## Mus musculus Hdac2 (Histone deacetylase 2) (entries 1 to 168 of 336)

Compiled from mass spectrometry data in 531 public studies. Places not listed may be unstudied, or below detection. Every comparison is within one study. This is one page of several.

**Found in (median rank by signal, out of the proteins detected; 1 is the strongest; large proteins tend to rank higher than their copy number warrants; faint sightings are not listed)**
- orthotopic ovarian tumor [rank 95 of 930 (1 study)]
- neuroblastoma tumor [rank 450 of 8200 (2 studies, 390 to 500)]
- bone marrow inflammatory monocytes [rank 420 of 6700 (1 study)]
- GT1-7 cells [rank 400 of 4200 (1 study)]
- IMG microglial cells [rank 580 of 7700 (2 studies, 490 to 680)]
- pancreatic epithelial cells [rank 500 of 5400 (1 study)]
- cortical neurons (Mus musculus with West Nile virus) [rank 490 of 4800 (1 study)]
- embryonic cerebral cortex [rank 600 of 6200 (2 studies, 430 to 770)]
- lung adenocarcinoma cells [rank 570 of 5500 (1 study)]
- ovary [rank 630 of 6900 (2 studies, 550 to 720)]
- muscle stem cells [rank 670 of 5900 (2 studies, 570 to 780)]
- mini-oocytes [rank 690 of 6000 (1 study)]
- kidney medullary cells [rank 590 of 4200 (1 study)]
- spinal cord stem cell cultures [rank 640 of 4900 (1 study)]
- rod photoreceptors [rank 310 of 1100 (1 study)]
- cortical cultures (Mus musculus with Human alphaherpesvirus 1) [rank 620 of 4100 (1 study)]
- hematopoietic progenitor cells [rank 800 of 6600 (1 study)]
- dentate gyrus granule cell layer [rank 640 of 3700 (1 study)]
- T-cell blasts [rank 680 of 4100 (1 study)]
- Neuro-2a cells [rank 950 of 6900 (3 studies, 480 to 1200)]
- preCFU-E bone marrow progenitors [rank 760 of 4400 (1 study)]
- thymus [rank 1100 of 7800 (3 studies, 940 to 1300)]
- skin [rank 890 of 5500 (2 studies, 600 to 1200)]
- neocortex [rank 870 of 5100 (1 study)]
- cortical cultures [rank 800 of 4200 (1 study)]
- preMegE bone marrow progenitors [rank 800 of 4200 (1 study)]
- osteoclasts [rank 740 of 3400 (1 study)]
- cortical projection neurons [rank 480 of 1400 (1 study)]
- thoracic aorta [rank 1100 of 7900 (1 study)]
- cerebral microvessels [rank 610 of 2300 (1 study)]
- spermatocytes [rank 1100 of 7000 (1 study)]
- RIL-175 cells [rank 580 of 1900 (1 study)]
- adipose tissue [rank 1100 of 6500 (1 study)]
- retinal progenitor cells [rank 980 of 4700 (1 study)]
- NCU10K cells [rank 870 of 3600 (1 study)]
- MPC3 cells [rank 730 of 2500 (1 study)]
- Pfa1 cells [rank 930 of 4100 (1 study)]
- cone photoreceptors [rank 490 of 1100 (1 study)]
- lung tumor [rank 1000 of 4400 (1 study)]
- spinal cord neural stem cells [rank 1100 of 5400 (1 study)]
- pancreatic cancer organoids [rank 1100 of 5100 (1 study)]
- NIH-3T3 cells [rank 1100 of 4900 (7 studies, 880 to 2200)]
- somites [rank 1400 of 7500 (1 study)]
- anterior presomitic mesoderm [rank 1400 of 7500 (1 study)]
- back skin [rank 950 of 3600 (1 study)]
- lymph node T cells [rank 1300 of 7000 (1 study)]
- embryo head [rank 1400 of 7400 (1 study)]
- head [rank 1200 of 5800 (1 study)]
- posterior presomitic mesoderm [rank 1400 of 7400 (1 study)]
- primary myoblasts [rank 1200 of 5000 (2 studies, 560 to 1800)]
- KP-1 cells [rank 990 of 3600 (1 study)]
- lineage-negative bone marrow cells [rank 1000 of 4000 (1 study)]
- primary neurons [rank 1600 of 9200 (1 study)]
- retina [rank 1000 of 3800 (14 studies, middle half 860 to 1500)]
- LLC cells [rank 1300 of 5500 (1 study)]
- blood progenitor cells [rank 1600 of 8300 (1 study)]
- neural progenitor cells [rank 1200 of 4600 (2 studies, 360 to 2000)]
- cortical neurons [rank 1200 of 5200 (8 studies, middle half 830 to 1500)]
- neural retina [rank 1400 of 6200 (2 studies, 1300 to 1400)]
- bEnd.3 cells [rank 1300 of 5300 (2 studies)]
- B16 cells [rank 1300 of 5600 (1 study)]
- reprogrammed hepatocytes [rank 1100 of 3800 (1 study)]
- KPK cells [rank 1100 of 3700 (1 study)]
- pre-B cells [rank 980 of 3000 (2 studies, 920 to 1000)]
- iKras PDAC cells [rank 1300 of 5100 (1 study)]
- cortical thymic epithelial cells [rank 990 of 2900 (1 study)]
- spleen T cells [rank 1100 of 3300 (1 study)]
- cortical GFP-negative cells [rank 1200 of 3900 (2 studies)]
- gastruloids [rank 1300 of 5000 (1 study)]
- lung tumor-derived cells [rank 790 of 1800 (1 study)]
- C2C12 cells [rank 1500 of 6100 (2 studies, 710 to 2200)]
- spermatogonia [rank 1500 of 5900 (2 studies, 940 to 2000)]
- forebrain excitatory neurons [rank 1300 of 4700 (1 study)]
- podocytes [rank 1700 of 7400 (1 study)]
- embryo [rank 1500 of 5700 (1 study)]
- CGR8 cells [rank 1500 of 6000 (1 study)]
- CD4+ T cells [rank 1600 of 6600 (8 studies, middle half 1500 to 1900)]
- CD8+ T cells [rank 1600 of 6500 (15 studies, middle half 1200 to 1700)]
- naive CD8+ T cells [rank 1400 of 4700 (2 studies, 1300 to 1400)]
- spinal cord macrophages [rank 1800 of 8400 (1 study)]
- lung fibroblasts [rank 1700 of 7100 (1 study)]
- bone marrow monocytes [rank 1300 of 4100 (1 study)]
- forepaw [rank 1200 of 3500 (1 study)]
- activated splenocytes [rank 1400 of 5000 (1 study)]
- C2C12 myotubes [rank 1500 of 5300 (2 studies, 1100 to 1900)]
- Th17 cells [rank 1400 of 4600 (2 studies, 960 to 1800)]
- activated CD4+ T cells [rank 1400 of 4800 (1 study)]
- MIN6 cells [rank 1600 of 5600 (2 studies, 1100 to 2000)]
- Ba/F3 cells [rank 1500 of 4900 (3 studies, 1200 to 2400)]
- neural stem cells [rank 1300 of 4000 (3 studies, 830 to 1800)]
- hippocampal CA pyramidal cell layer [rank 1300 of 3800 (1 study)]
- embryonic stem cells [rank 1500 of 5000 (22 studies, middle half 1100 to 1900)]
- mammary xenograft tumor (Homo sapiens with Mus musculus) [rank 1900 of 8100 (1 study)]
- tenocytes [rank 1700 of 6200 (1 study)]
- bone marrow pro/pre-B cells [rank 1400 of 4200 (1 study)]
- calvarial osteoblasts [rank 1500 of 4800 (1 study)]
- oocytes [rank 1300 of 3600 (4 studies, 680 to 1900)]
- BV-2 cells [rank 1700 of 6100 (4 studies, 790 to 2900)]
- activated B cells [rank 1900 of 7800 (2 studies, 1600 to 2300)]
- mIMCD-3 cells [rank 1600 of 5100 (2 studies, 1300 to 1800)]
- NSC-34 cells [rank 1700 of 6300 (1 study)]
- testis [rank 1700 of 5900 (7 studies, 650 to 3700)]
- CLU177 cells [rank 1400 of 4100 (1 study)]
- skeletal muscle [rank 1900 of 7500 (2 studies, 1400 to 2500)]
- spleen [rank 1900 of 7000 (10 studies, middle half 1700 to 2300)]
- small cell lung cancer cells [rank 1700 of 5700 (1 study)]
- cancer-associated fibroblasts [rank 1700 of 5500 (1 study)]
- jejunum [rank 1900 of 6700 (2 studies, 1500 to 2200)]
- gonadal white adipocytes [rank 2000 of 7600 (1 study)]
- MH22a cells [rank 1800 of 6300 (1 study)]
- AML12 cells [rank 1500 of 4100 (3 studies, 1200 to 1600)]
- B16-F10 cells [rank 2000 of 7400 (1 study)]
- naive CD4+ T cells [rank 1500 of 3800 (3 studies, 1100 to 1800)]
- glomeruli [rank 2300 of 9700 (1 study)]
- leukemia stem cells [rank 1900 of 6100 (2 studies, 1600 to 2100)]
- fetal liver HSPCs [rank 1500 of 3800 (1 study)]
- bone marrow [rank 2100 of 7600 (2 studies, 1700 to 2500)]
- blood basophils [rank 1500 of 3700 (1 study)]
- colon (Mus musculus with Citrobacter rodentium) [rank 1700 of 4700 (1 study)]
- cardiac outflow tract [rank 1900 of 6200 (1 study)]
- microglia [rank 1900 of 6000 (9 studies, middle half 1300 to 2100)]
- marginal zone B cells [rank 1700 of 4900 (1 study)]
- splenic marginal zone B cells [rank 1700 of 4900 (1 study)]
- spinal cord [rank 1400 of 3500 (3 studies, 1400 to 2600)]
- cytotoxic T cells [rank 2000 of 6600 (5 studies, 1800 to 2600)]
- intestinal organoids [rank 1700 of 4600 (3 studies, 1500 to 1900)]
- mammary tumor cells [rank 1300 of 2700 (1 study)]
- Th2 cells [rank 2100 of 7200 (2 studies, 540 to 3700)]
- cortico-hippocampal neurons [rank 1600 of 3800 (1 study)]
- full-grown oocytes [rank 1600 of 3800 (2 studies, 1400 to 1800)]
- brain endothelial cells [rank 1900 of 5500 (3 studies, 1700 to 2600)]
- forebrain [rank 2200 of 7600 (1 study)]
- Hoxb8 progenitor cells [rank 1800 of 4800 (1 study)]
- tibialis anterior muscle [rank 1400 of 3000 (1 study)]
- Paneth cells [rank 1800 of 4600 (1 study)]
- AML cells [rank 2000 of 5600 (1 study)]
- inhibitory forebrain neurons [rank 1600 of 3800 (1 study)]
- cardiac endothelial cells [rank 1200 of 2100 (1 study)]
- spleen B cells [rank 2100 of 5900 (2 studies, 1800 to 2300)]
- E0771 cells [rank 2100 of 6000 (1 study)]
- MutuDC cells [rank 2200 of 6400 (1 study)]
- cultured hippocampal neurons [rank 1800 of 4400 (1 study)]
- cerebellum [rank 2100 of 5700 (8 studies, middle half 1000 to 2600)]
- pulmonary artery smooth muscle cells [rank 1300 of 2200 (1 study)]
- J774A.1 cells [rank 2100 of 5900 (1 study)]
- midbrain [rank 2000 of 5100 (1 study)]
- large intestine [rank 2300 of 7300 (1 study)]
- B cells [rank 2300 of 6800 (2 studies, 1900 to 2600)]
- kidney glomerulus [rank 2600 of 8800 (1 study)]
- pluripotent stem cells [rank 2300 of 7000 (1 study)]
- T cells [rank 2300 of 6800 (2 studies, 1300 to 3300)]
- cerebral cortex [rank 1900 of 4800 (12 studies, middle half 1500 to 2200)]
- pancreatic islets [rank 2400 of 7200 (4 studies, 1200 to 4800)]
- brain [rank 2100 of 5500 (36 studies, middle half 1800 to 2600)]
- left ventricle [rank 2000 of 4800 (3 studies, 1400 to 2900)]
- stomach [rank 2500 of 7700 (3 studies, 750 to 3100)]
- embryonic fibroblasts [rank 2100 of 5500 (23 studies, middle half 1400 to 2500)]
- fibroblasts [rank 2300 of 6400 (2 studies, 1600 to 3000)]
- hepatocytes [rank 2400 of 7100 (2 studies, 2000 to 2900)]
- RAW264.7 cells [rank 2100 of 5300 (3 studies, 1700 to 2500)]
- right ventricle [rank 2000 of 4800 (2 studies, 1200 to 2900)]
- immortalized macrophages [rank 2100 of 4900 (1 study)]
- γδT17 cells [rank 2300 of 6100 (1 study)]
- paw skin [rank 2500 of 6900 (2 studies, 2400 to 2500)]
- blastocyst [rank 2100 of 5100 (2 studies, 1600 to 2600)]
- sublingual gland [rank 1900 of 3900 (1 study)]
- muscle satellite cells [rank 1500 of 2700 (1 study)]
- thalamus [rank 2800 of 8800 (1 study)]